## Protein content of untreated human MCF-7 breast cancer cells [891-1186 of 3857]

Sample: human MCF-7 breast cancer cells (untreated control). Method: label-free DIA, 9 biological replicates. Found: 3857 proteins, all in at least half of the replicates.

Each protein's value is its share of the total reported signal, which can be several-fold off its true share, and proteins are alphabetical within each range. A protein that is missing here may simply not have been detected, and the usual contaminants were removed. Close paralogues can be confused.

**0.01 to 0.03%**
- ABHD11
- ACAA2
- ACAT2
- ACOT13
- ACOT7
- ACTR1B
- ADAR
- ADI1
- ADK
- ADSS2
- AK4
- ALDH7A1
- ALDOC
- ALYREF
- ANP32E
- ANXA11
- AP1M2
- AP1S1
- AP2M1
- APEH
- API5
- ARL6IP1
- ARPC3
- ARPC5
- ARPP19
- ATP6V0D1
- ATXN2L
- BAG6
- BAX
- BCLAF1
- BDH1
- BID
- BLVRA
- BTF3L4
- CAPZA2
- CBR1
- CBS
- CCDC47
- CCDC6
- CD151
- CD59
- CDK2
- CHD4
- CHLSN
- CHMP1A
- CHMP3
- CHMP5
- CIRBP
- CISD2
- CLDN4
- CLINT1
- CNBP
- CNPY2
- COPG1
- COPG2
- CPSF6
- CRABP1
- CRABP2
- CSK
- CSNK1A1
- CTNNB1
- CYB5R3
- CYC1
- CYFIP1
- DBN1
- DDB2
- DDX23
- DDX46
- DEK
- DENR
- DERL1
- DHRS7
- DIAPH1
- DLAT
- DNAJA2
- DNAJB1
- DNAJB11
- DNAJC8
- DNPEP
- DPM1
- DYNC1I2
- EDC4
- EEF1E1
- EHD1
- EIF3D
- EIF3F
- EIF3H
- EIF4E
- EIF5B
- EIF6
- EMD
- ENY2
- EPHX1
- ERGIC1
- ERP44
- FARSB
- FDFT1
- FERMT2
- FTSJ3
- G3BP1
- GALK1
- GART
- GATD3
- GET3
- GFM1
- GFRA1
- GFUS
- GIPC1
- GLRX5
- GNAI2
- GNPNAT1
- GPD1L
- GRPEL1
- GSR
- H1-10
- HADH
- HCFC1
- HDAC1
- HDLBP
- HEXB
- HMOX2
- HSBP1
- HSPB8
- IARS1
- IDE
- IDI1
- IFT25
- ILF2
- INPP4B
- IPO4
- IPO5
- IPO7
- ISYNA1
- JUP
- KPNA6
- KTN1
- LAMTOR1
- LARS1
- LETM1
- LMNB2
- LSM4
- LSM7
- MACROD1
- MAGED2
- MAP2K1
- MAPK3
- MCTS1
- MESD
- MSH2
- MSH6
- MTREX
- MYG1
- NAA10
- NANS
- NAP1L4
- NDUFA2
- NDUFB10
- NDUFV2
- NIPSNAP1
- NOMO1
- NPM3
- NSDHL
- NSF
- NSFL1C
- NT5C2
- NUCKS1
- NUMA1
- OAS1
- OAS3
- OAT
- ORMDL2/ORMDL1
- PABPC4
- PAFAH1B3
- PAIP1
- PAPSS1
- PCK2
- PCYT1A
- PDHB
- PFDN4
- PFDN6
- PGLS
- PGM2
- PGP
- PHPT1
- PIP4K2C
- PLOD3
- PMM2
- PNP
- PPCS
- PPP3R1
- PRMT5
- PRPF6
- PRPF8
- PRRC1
- PSMD4
- PSMD7
- PSMD8
- PSMD9
- PTPA
- PTRH2
- QARS1
- RAB13
- RAB25
- RAB5A
- RAB8A
- RAD23A
- RBBP7
- RBM39
- RBM4
- RCC2
- RDH11
- RHOA
- RNF114
- RPA1
- RPA2
- RPA3
- RPL22L1
- RRM1
- RRM2
- RTRAF
- SAE1
- SBDS
- SCP2
- SCRN1
- SEC13
- SEC24C
- SELENBP1
- SEPTIN2
- SERPINB6
- SF3A1
- SHTN1
- SLC12A2
- SLC25A10
- SLC25A11
- SLC25A13
- SLC2A1
- SLIRP
- SNRPA1
- SNRPB2
- SNX12
- SNX3
- SNX6
- SORD
- SPCS2
- SPTSSB
- SRI
- SRM
- SRP14
- SRP19
- SRP68
- SRP72
- SRRT
- STAU1
- STOML2
- SUCLG1
- SULT1A1
- TARDBP
- TAX1BP3
- THEM6
- THRAP3
- TIAL1
- TKFC
- TM9SF1
- TMCO1
- TMEM205
- TMEM97
- TNPO1
- TOMM5
- TP53I11
- TRA2B
- TRIP6
- TSN
- TSTD1
- U2SURP
- UBA2
- UBE2C
- UBE2Z
- UBL5
- UFD1
- UMPS
- UPF1
- UQCR10
- USP7
- USP9X
- VAMP3
- VAMP8
- VAPA
- VARS1
- VBP1
- VDAC3
- VPS26A
- WDR77
- XPOT
- ZNF207
- ZNF638
- ZYX